Title: Homo sapiens Epithelial cell-transforming sequence 2 oncogene-like (ECT2L)

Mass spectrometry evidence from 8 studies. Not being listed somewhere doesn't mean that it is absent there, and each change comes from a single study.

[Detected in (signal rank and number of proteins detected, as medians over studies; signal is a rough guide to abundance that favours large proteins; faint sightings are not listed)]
* bronchoalveolar lavage fluid; #1400 of 4600 (1 study)
* BeWo b30 cells; #1700 of 4000 (1 study)
* nasal epithelium ALI culture; #2500 of 4300 (1 study)
* lentoid bodies; #3700 of 8700 (1 study)
* nasal epithelium ALI culture (Homo sapiens with Severe acute respiratory syndrome coronavirus 2); #2600 of 4300 (1 study)
* SW480 cells; #5400 of 8500 (1 study)

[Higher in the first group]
* osteogenic induction for 14 days vs growth medium (day 0), mock control cells — human ASC/TERT1 adipose-derived mesenchymal stem cells carrying an empty vector — 1.7x (n=3)
* osteogenic induction for 14 days vs growth medium (day 0), control shRNA cells — human ASC/TERT1 adipose-derived mesenchymal stem cells carrying a control shRNA vector — 1.5x (n=3)

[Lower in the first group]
* STIL vs FOXJ1-negative epithelium — laser-microdissected epithelial cells from human fallopian tube lesions and high-grade serous carcinoma — 2.2x (n=8)
* p53 signature vs FOXJ1-negative epithelium — laser-microdissected epithelial cells from human fallopian tube lesions and high-grade serous carcinoma — 2.7x (n=5)

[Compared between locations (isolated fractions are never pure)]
* FOXJ1-positive vs FOXJ1-negative epithelium — laser-microdissected epithelial cells from human fallopian tube lesions and high-grade serous carcinoma — 2.6x higher (n=25)

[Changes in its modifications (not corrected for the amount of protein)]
* T251 phosphorylation (Q008S8): 8 days vs 0 min of differentiation — human pluripotent stem cells differentiating into cerebral organoids — 1.3x lower (n=4)